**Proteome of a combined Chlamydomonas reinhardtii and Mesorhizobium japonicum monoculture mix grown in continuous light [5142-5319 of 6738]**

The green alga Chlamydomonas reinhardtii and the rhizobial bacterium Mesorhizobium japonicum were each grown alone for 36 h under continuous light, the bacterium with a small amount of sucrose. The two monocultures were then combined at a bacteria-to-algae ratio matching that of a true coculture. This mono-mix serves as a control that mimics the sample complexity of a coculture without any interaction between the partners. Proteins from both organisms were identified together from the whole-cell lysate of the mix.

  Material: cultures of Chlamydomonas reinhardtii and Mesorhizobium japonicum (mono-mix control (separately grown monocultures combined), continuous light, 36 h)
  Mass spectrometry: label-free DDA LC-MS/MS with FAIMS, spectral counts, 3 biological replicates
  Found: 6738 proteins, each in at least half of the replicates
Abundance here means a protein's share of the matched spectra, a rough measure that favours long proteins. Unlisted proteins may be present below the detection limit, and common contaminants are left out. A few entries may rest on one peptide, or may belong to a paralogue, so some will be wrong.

| Rank | Gene or accession | Protein | Matched species | Share (ppm) |
| --- | --- | --- | --- | --- |
| 5142 | CHLRE_06g286300v5 | Methyltransferase type 11 domain-containing protein | Chlamydomonas reinhardtii | 35 |
| 5143 | CHLRE_01g048900v5 | Bromo domain-containing protein | Chlamydomonas reinhardtii | 35 |
| 5144 | CHLRE_17g745547v5 | Pre-mRNA polyadenylation factor Fip1 domain-containing protein | Chlamydomonas reinhardtii | 35 |
| 5145 | CHLRE_06g284600v5 | Uncharacterized protein | Chlamydomonas reinhardtii | 35 |
| 5146 | CHLRE_02g078885v5 | Importin N-terminal domain-containing protein | Chlamydomonas reinhardtii | 35 |
| 5147 | CHLRE_07g336850v5 | Macro domain-containing protein | Chlamydomonas reinhardtii | 35 |
| 5148 | WP_010909081.1 | RNA methyltransferase | Mesorhizobium japonicum | 35 |
| 5149 | CHLRE_09g404350v5 | Exportin-4 | Chlamydomonas reinhardtii | 35 |
| 5150 | CHLRE_08g363837v5 | DNA-directed DNA polymerase family A palm domain-containing protein | Chlamydomonas reinhardtii | 35 |
| 5151 | CHLRE_12g530950v5 | Patatin | Chlamydomonas reinhardtii | 35 |
| 5152 | CHLRE_16g686200v5 | alpha,alpha-trehalose-phosphate synthase (UDP-forming) | Chlamydomonas reinhardtii | 35 |
| 5153 | CHLRE_12g528050v5 | Uncharacterized protein | Chlamydomonas reinhardtii | 35 |
| 5154 | CHLRE_06g278108v5 | Uncharacterized protein | Chlamydomonas reinhardtii | 35 |
| 5155 | WP_010909563.1 | HIT family protein | Mesorhizobium japonicum | 35 |
| 5156 | mlr0776 | UPF0283 membrane protein mlr0776 | Mesorhizobium japonicum | 35 |
| 5157 | WP_010909673.1 | SDR family oxidoreductase | Mesorhizobium japonicum | 35 |
| 5158 | CHLRE_12g514800v5 | Maf-like protein | Chlamydomonas reinhardtii | 35 |
| 5159 | WP_010909933.1 | zinc-dependent alcohol dehydrogenase family protein | Mesorhizobium japonicum | 35 |
| 5160 | CHLRE_02g111000v5 | Nucleotide-diphospho-sugar transferase domain-containing protein | Chlamydomonas reinhardtii | 35 |
| 5161 | WP_010910097.1 | biotin--[acetyl-CoA-carboxylase] ligase | Mesorhizobium japonicum | 35 |
| 5162 | CHLRE_07g347200v5 | Uncharacterized protein | Chlamydomonas reinhardtii | 35 |
| 5163 | CHLRE_17g740700v5 | Flagellar associated protein | Chlamydomonas reinhardtii | 35 |
| 5164 | CHLRE_09g399402v5 | Cytochrome P450 | Chlamydomonas reinhardtii | 35 |
| 5165 | CHLRE_12g513700v5 | Plastid lipid-associated protein/fibrillin conserved domain-containing protein | Chlamydomonas reinhardtii | 35 |
| 5166 | CHLRE_13g590400v5 | Fibronectin type-III domain-containing protein | Chlamydomonas reinhardtii | 35 |
| 5167 | CHLRE_16g679250v5 | Uncharacterized protein | Chlamydomonas reinhardtii | 35 |
| 5168 | CHLRE_16g671750v5 | Prefoldin subunit 4 | Chlamydomonas reinhardtii | 35 |
| 5169 | CHLRE_16g671450v5 | FAD dependent oxidoreductase domain-containing protein | Chlamydomonas reinhardtii | 35 |
| 5170 | CHLRE_16g670973v5 | Uncharacterized protein | Chlamydomonas reinhardtii | 35 |
| 5171 | CHLRE_07g314450v5 | Uncharacterized protein | Chlamydomonas reinhardtii | 35 |
| 5172 | CHLRE_17g704300v5 | Calponin-homology (CH) domain-containing protein | Chlamydomonas reinhardtii | 35 |
| 5173 | CHLRE_14g615600v5 | DUF676 domain-containing protein | Chlamydomonas reinhardtii | 35 |
| 5174 | CHLRE_06g276550v5 | Histone H2B | Chlamydomonas reinhardtii | 35 |
| 5175 | CHLRE_07g314100v5 | Ribosomal protein L1 | Chlamydomonas reinhardtii | 35 |
| 5176 | CHLRE_08g376850v5 | Uncharacterized protein | Chlamydomonas reinhardtii | 35 |
| 5177 | CHLRE_13g607600v5 | FAD synthase | Chlamydomonas reinhardtii | 35 |
| 5178 | CHLRE_04g224500v5 | ABC transporter domain-containing protein | Chlamydomonas reinhardtii | 35 |
| 5179 | CHLRE_08g378550v5 | Uncharacterized protein | Chlamydomonas reinhardtii | 35 |
| 5180 | CHLRE_17g740261v5 | Uncharacterized protein | Chlamydomonas reinhardtii | 35 |
| 5181 | CHLRE_17g720400v5 | P-type ATPase A domain-containing protein | Chlamydomonas reinhardtii | 35 |
| 5182 | CHLRE_17g722250v5 | Uncharacterized protein | Chlamydomonas reinhardtii | 35 |
| 5183 | CHLRE_17g722650v5 | Uncharacterized protein | Chlamydomonas reinhardtii | 35 |
| 5184 | CHLRE_07g322000v5 | Aminotransferase class V domain-containing protein | Chlamydomonas reinhardtii | 35 |
| 5185 | WP_010912708.1 | ABC transporter substrate-binding protein | Mesorhizobium japonicum | 35 |
| 5186 | CHLRE_01g009900v5 | Uncharacterized protein | Chlamydomonas reinhardtii | 35 |
| 5187 | CHLRE_06g292900v5 | Glycosyltransferase-like protein LARGE2 | Chlamydomonas reinhardtii | 35 |
| 5188 | CHLRE_09g392800v5 | Uncharacterized protein | Chlamydomonas reinhardtii | 35 |
| 5189 | CHLRE_13g570150v5 | DIRP domain-containing protein | Chlamydomonas reinhardtii | 35 |
| 5190 | RSP3 | Flagellar radial spoke protein 3 | Chlamydomonas reinhardtii | 35 |
| 5191 | CHLRE_13g564950v5 | Elongation factor Tu, chloroplastic | Chlamydomonas reinhardtii | 35 |
| 5192 | CHLRE_06g290350v5 | Uncharacterized protein | Chlamydomonas reinhardtii | 35 |
| 5193 | CHLRE_02g111650v5 | SPX domain-containing protein | Chlamydomonas reinhardtii | 35 |
| 5194 | CHLRE_02g092050v5 | Mitochondrial carrier protein | Chlamydomonas reinhardtii | 35 |
| 5195 | CHLRE_16g680588v5 | BZIP domain-containing protein | Chlamydomonas reinhardtii | 35 |
| 5196 | CHLRE_05g248600v5 | HMA domain-containing protein | Chlamydomonas reinhardtii | 35 |
| 5197 | CHLRE_03g199871v5 | Uncharacterized protein | Chlamydomonas reinhardtii | 35 |
| 5198 | CHLRE_05g245350v5 | Uncharacterized protein | Chlamydomonas reinhardtii | 35 |
| 5199 | CHLRE_03g186200v5 | Phosphatidate cytidylyltransferase | Chlamydomonas reinhardtii | 35 |
| 5200 | CHLRE_03g183900v5 | Uncharacterized protein | Chlamydomonas reinhardtii | 35 |
| 5201 | CHLRE_03g160050v5 | CCDC113/CCDC96 coiled-coil domain-containing protein | Chlamydomonas reinhardtii | 35 |
| 5202 | CHLRE_04g225650v5 | Uncharacterized protein | Chlamydomonas reinhardtii | 35 |
| 5203 | CHLRE_03g168650v5 | RNA polymerase II-associated protein 1 C-terminal domain-containing protein | Chlamydomonas reinhardtii | 35 |
| 5204 | CHLRE_03g194100v5 | non-specific serine/threonine protein kinase | Chlamydomonas reinhardtii | 35 |
| 5205 | CHLRE_03g171461v5 | Radical S-adenosyl methionine domain-containing protein 1, mitochondrial | Chlamydomonas reinhardtii | 35 |
| 5206 | uxaC | Uronate isomerase | Mesorhizobium japonicum | 35 |
| 5207 | CHLRE_10g444000v5 | Uncharacterized protein | Chlamydomonas reinhardtii | 35 |
| 5208 | CHLRE_05g234350v5 | C2 NT-type domain-containing protein | Chlamydomonas reinhardtii | 35 |
| 5209 | CHLRE_03g203730v5 | Protease Do-like PDZ domain-containing protein | Chlamydomonas reinhardtii | 35 |
| 5210 | CHLRE_12g496800v5 | NADH dehydrogenase [ubiquinone] 1 alpha subcomplex assembly factor 3 | Chlamydomonas reinhardtii | 35 |
| 5211 | WP_010912208.1 | hypothetical protein | Mesorhizobium japonicum | 35 |
| 5212 | CHLRE_03g150251v5 | Pherophorin domain-containing protein | Chlamydomonas reinhardtii | 35 |
| 5213 | WP_010911537.1 | polysaccharide deacetylase family protein | Mesorhizobium japonicum | 35 |
| 5214 | CHLRE_12g510034v5 | Uncharacterized protein | Chlamydomonas reinhardtii | 35 |
| 5215 | prmA | Ribosomal protein L11 methyltransferase | Mesorhizobium japonicum | 35 |
| 5216 | CHLRE_10g440900v5 | Ribosomal RNA-processing protein 43 | Chlamydomonas reinhardtii | 35 |
| 5217 | CHLRE_06g259850v5 | Uncharacterized protein | Chlamydomonas reinhardtii | 35 |
| 5218 | CHLRE_11g481700v5 | SURP motif domain-containing protein | Chlamydomonas reinhardtii | 35 |
| 5219 | CHLRE_03g143927v5 | Uncharacterized protein | Chlamydomonas reinhardtii | 35 |
| 5220 | CHLRE_11g482450v5 | Uncharacterized protein | Chlamydomonas reinhardtii | 35 |
| 5221 | CHLRE_03g146587v5 | Flagellar associated protein | Chlamydomonas reinhardtii | 35 |
| 5222 | CHLRE_04g219700v5 | Bardet-Biedl syndrome 9 | Chlamydomonas reinhardtii | 35 |
| 5223 | CHLRE_11g468250v5 | Peptidase S54 rhomboid domain-containing protein | Chlamydomonas reinhardtii | 35 |
| 5224 | CHLRE_11g467616v5 | Intraflagellar transport protein 56 | Chlamydomonas reinhardtii | 35 |
| 5225 | CHLRE_03g149500v5 | Programmed cell death protein 2 C-terminal domain-containing protein | Chlamydomonas reinhardtii | 35 |
| 5226 | CHLRE_10g423350v5 | Uncharacterized protein | Chlamydomonas reinhardtii | 35 |
| 5227 | WP_010911257.1 | amidohydrolase | Mesorhizobium japonicum | 35 |
| 5228 | CHLRE_09g388000v5 | [RNA-polymerase]-subunit kinase | Chlamydomonas reinhardtii | 35 |
| 5229 | CHLRE_13g582150v5 | Ankyrin repeat domain-containing protein | Chlamydomonas reinhardtii | 35 |
| 5230 | CHLRE_06g311600v5 | riboflavin kinase | Chlamydomonas reinhardtii | 35 |
| 5231 | CHLRE_06g310450v5 | General transcription factor TFIIB | Chlamydomonas reinhardtii | 35 |
| 5232 | WP_010914732.1 | S-methyl-5-thioribose kinase | Mesorhizobium japonicum | 35 |
| 5233 | CHLRE_05g234648v5 | PHD finger-like domain-containing protein 5A | Chlamydomonas reinhardtii | 35 |
| 5234 | CHLRE_09g387949v5 | Uncharacterized protein | Chlamydomonas reinhardtii | 35 |
| 5235 | CHLRE_03g204577v5 | J domain-containing protein | Chlamydomonas reinhardtii | 35 |
| 5236 | CHLRE_03g202000v5 | Kinesin motor domain-containing protein | Chlamydomonas reinhardtii | 35 |
| 5237 | CHLRE_16g663350v5 | Uncharacterized protein | Chlamydomonas reinhardtii | 35 |
| 5238 | CHLRE_10g442950v5 | Metallo-beta-lactamase domain-containing protein | Chlamydomonas reinhardtii | 35 |
| 5239 | CHLRE_16g674700v5 | ADP-ribosylglycohydrolase | Chlamydomonas reinhardtii | 35 |
| 5240 | CHLRE_10g441950v5 | Sm-like protein LSM2 | Chlamydomonas reinhardtii | 35 |
| 5241 | CHLRE_04g221650v5 | DNA topoisomerase (ATP-hydrolyzing) | Chlamydomonas reinhardtii | 35 |
| 5242 | CHLRE_12g503400v5 | Pre-mRNA-splicing factor 38 | Chlamydomonas reinhardtii | 35 |
| 5243 | CHLRE_12g520000v5 | RING-type domain-containing protein | Chlamydomonas reinhardtii | 35 |
| 5244 | CHLRE_13g563850v5 | Mitochondrial ribonuclease P catalytic subunit | Chlamydomonas reinhardtii | 35 |
| 5245 | CHLRE_16g658200v5 | Uncharacterized protein | Chlamydomonas reinhardtii | 35 |
| 5246 | CHLRE_05g232751v5 | Major facilitator superfamily (MFS) profile domain-containing protein | Chlamydomonas reinhardtii | 35 |
| 5247 | CHLRE_15g641400v5 | Uncharacterized protein | Chlamydomonas reinhardtii | 35 |
| 5248 | CHLRE_14g620600v5 | Pherophorin domain-containing protein | Chlamydomonas reinhardtii | 35 |
| 5249 | RBCS2 | Ribulose bisphosphate carboxylase small subunit, chloroplastic 2 | Chlamydomonas reinhardtii | 35 |
| 5250 | CHLRE_04g219300v5 | CHK kinase-like domain-containing protein | Chlamydomonas reinhardtii | 35 |
| 5251 | CHLRE_14g618450v5 | Peroxin-3 | Chlamydomonas reinhardtii | 35 |
| 5252 | CHLRE_08g376800v5 | Tr-type G domain-containing protein | Chlamydomonas reinhardtii | 35 |
| 5253 | CHLRE_13g580500v5 | NECAP PHear domain-containing protein | Chlamydomonas reinhardtii | 35 |
| 5254 | CHLRE_09g389949v5 | Protein tyrosine phosphatase | Chlamydomonas reinhardtii | 35 |
| 5255 | CHLRE_06g261350v5 | DUF952 domain-containing protein | Chlamydomonas reinhardtii | 35 |
| 5256 | CHLRE_03g193150v5 | Uncharacterized protein | Chlamydomonas reinhardtii | 35 |
| 5257 | CHLRE_06g278139v5 | Uncharacterized protein | Chlamydomonas reinhardtii | 35 |
| 5258 | CHLRE_03g157800v5 | Uncharacterized protein | Chlamydomonas reinhardtii | 35 |
| 5259 | CHLRE_06g251250v5 | histidine kinase | Chlamydomonas reinhardtii | 35 |
| 5260 | CHLRE_02g086850v5 | Uncharacterized protein | Chlamydomonas reinhardtii | 35 |
| 5261 | CHLRE_02g089311v5 | Acid phosphatase | Chlamydomonas reinhardtii | 35 |
| 5262 | CHLRE_06g255250v5 | Uncharacterized protein | Chlamydomonas reinhardtii | 35 |
| 5263 | CHLRE_12g509200v5 | GH16 domain-containing protein | Chlamydomonas reinhardtii | 35 |
| 5264 | CHLRE_02g097300v5 | At4g15545-like C-terminal domain-containing protein | Chlamydomonas reinhardtii | 35 |
| 5265 | CHLRE_09g412803v5 | Serine incorporator | Chlamydomonas reinhardtii | 35 |
| 5266 | CHLRE_03g159900v5 | non-specific serine/threonine protein kinase | Chlamydomonas reinhardtii | 35 |
| 5267 | CHLRE_02g106750v5 | Small ribosomal subunit protein uS9c | Chlamydomonas reinhardtii | 35 |
| 5268 | CHLRE_12g516550v5 | Glycosyltransferase subfamily 4-like N-terminal domain-containing protein | Chlamydomonas reinhardtii | 35 |
| 5269 | CHLRE_06g278096v5 | Uncharacterized protein | Chlamydomonas reinhardtii | 35 |
| 5270 | CHLRE_12g511150v5 | Glycerol-3-phosphate dehydrogenase [NAD(+)] | Chlamydomonas reinhardtii | 35 |
| 5271 | CHLRE_02g142246v5 | Uncharacterized protein | Chlamydomonas reinhardtii | 35 |
| 5272 | CHLRE_02g112300v5 | Calpain catalytic domain-containing protein | Chlamydomonas reinhardtii | 35 |
| 5273 | CHLRE_09g414800v5 | Carboxypeptidase | Chlamydomonas reinhardtii | 35 |
| 5274 | CHLRE_06g278254v5 | non-specific serine/threonine protein kinase | Chlamydomonas reinhardtii | 35 |
| 5275 | CHLRE_12g547850v5 | Uncharacterized protein | Chlamydomonas reinhardtii | 35 |
| 5276 | CHLRE_11g477500v5 | TMEM205-like domain-containing protein | Chlamydomonas reinhardtii | 35 |
| 5277 | CHLRE_03g184400v5 | Nudix hydrolase domain-containing protein | Chlamydomonas reinhardtii | 35 |
| 5278 | CHLRE_05g241300v5 | Sm protein F | Chlamydomonas reinhardtii | 35 |
| 5279 | CHLRE_13g565260v5 | Protein kinase domain-containing protein | Chlamydomonas reinhardtii | 35 |
| 5280 | CHLRE_13g565250v5 | UspA domain-containing protein | Chlamydomonas reinhardtii | 35 |
| 5281 | CHLRE_01g016950v5 | Protein farnesyltransferase/geranylgeranyltransferase type-1 subunit alpha | Chlamydomonas reinhardtii | 35 |
| 5282 | CHLRE_06g263050v5 | Uncharacterized protein | Chlamydomonas reinhardtii | 35 |
| 5283 | CHLRE_01g026200v5 | Pentacotripeptide-repeat region of PRORP domain-containing protein | Chlamydomonas reinhardtii | 35 |
| 5284 | CHLRE_13g562200v5 | Uncharacterized protein | Chlamydomonas reinhardtii | 35 |
| 5285 | CHLRE_03g176350v5 | Plastid lipid-associated protein/fibrillin conserved domain-containing protein | Chlamydomonas reinhardtii | 35 |
| 5286 | IFT43 | Intraflagellar transport protein 43 | Chlamydomonas reinhardtii | 35 |
| 5287 | CHLRE_03g173800v5 | pyridoxal kinase | Chlamydomonas reinhardtii | 35 |
| 5288 | CHLRE_10g430900v5 | Gamma tubulin complex component C-terminal domain-containing protein | Chlamydomonas reinhardtii | 35 |
| 5289 | CHLRE_06g249900v5 | adenylate kinase | Chlamydomonas reinhardtii | 35 |
| 5290 | CHLRE_01g042200v5 | Uncharacterized protein | Chlamydomonas reinhardtii | 35 |
| 5291 | CHLRE_01g047600v5 | Uncharacterized protein | Chlamydomonas reinhardtii | 35 |
| 5292 | CHLRE_10g426335v5 | CW-type domain-containing protein | Chlamydomonas reinhardtii | 35 |
| 5293 | CHLRE_06g283150v5 | Peroxisome biogenesis 22-like | Chlamydomonas reinhardtii | 35 |
| 5294 | CHLRE_01g019650v5 | Uncharacterized protein | Chlamydomonas reinhardtii | 35 |
| 5295 | CHLRE_10g438550v5 | Uncharacterized protein | Chlamydomonas reinhardtii | 35 |
| 5296 | CHLRE_17g709400v5 | Vacuolar sorting protein 39/Transforming growth factor beta receptor-associated zinc finger domain-containing protein | Chlamydomonas reinhardtii | 35 |
| 5297 | CHLRE_17g706600v5 | Uncharacterized protein | Chlamydomonas reinhardtii | 35 |
| 5298 | mll6452 | dTTP/UTP pyrophosphatase | Mesorhizobium japonicum | 35 |
| 5299 | WP_157866064.1 | GNAT family N-acetyltransferase | Mesorhizobium japonicum | 35 |
| 5300 | potA | Spermidine/putrescine import ATP-binding protein PotA | Mesorhizobium japonicum | 35 |
| 5301 | WP_010911227.1 | hypothetical protein | Mesorhizobium japonicum | 35 |
| 5302 | Q39591 | Dynein 14 kDa light chain, flagellar outer arm | Chlamydomonas reinhardtii | 35 |
| 5303 | WP_044549465.1 | type 1 glutamine amidotransferase | Mesorhizobium japonicum | 35 |
| 5304 | WP_010914627.1 | zf-TFIIB domain-containing protein | Mesorhizobium japonicum | 35 |
| 5305 | WP_010910438.1 | aldo/keto reductase | Mesorhizobium japonicum | 35 |
| 5306 | CHLRE_02g074100v5 | Uncharacterized protein | Chlamydomonas reinhardtii | 35 |
| 5307 | CHLRE_07g325550v5 | Diacylglycerol kinase | Chlamydomonas reinhardtii | 35 |
| 5308 | CHLRE_17g744947v5 | tRNA/rRNA methyltransferase SpoU type domain-containing protein | Chlamydomonas reinhardtii | 35 |
| 5309 | WP_044548232.1 | hypothetical protein | Mesorhizobium japonicum | 35 |
| 5310 | CHLRE_07g348700v5 | Wbp11/ELF5/Saf1 N-terminal domain-containing protein | Chlamydomonas reinhardtii | 35 |
| 5311 | WP_010909364.1 | DNA polymerase III subunit delta' | Mesorhizobium japonicum | 35 |
| 5312 | nadA2 | Quinolinate synthase 2 | Mesorhizobium japonicum | 35 |
| 5313 | CHLRE_17g710000v5 | Protein kinase domain-containing protein | Chlamydomonas reinhardtii | 35 |
| 5314 | WP_010910100.1 | NADH-quinone oxidoreductase subunit L | Mesorhizobium japonicum | 35 |
| 5315 | CHLRE_17g718250v5 | RmlD-like substrate binding domain-containing protein | Chlamydomonas reinhardtii | 35 |
| 5316 | rpsU | Small ribosomal subunit protein bS21 | Mesorhizobium japonicum | 35 |
| 5317 | CHLRE_03g154500v5 | Vacuolar fusion protein MON1 homolog | Chlamydomonas reinhardtii | 35 |
| 5318 | WP_010911799.1 | alpha-N-arabinofuranosidase | Mesorhizobium japonicum | 35 |
| 5319 | WP_044551510.1 | TetR/AcrR family transcriptional regulator | Mesorhizobium japonicum | 35 |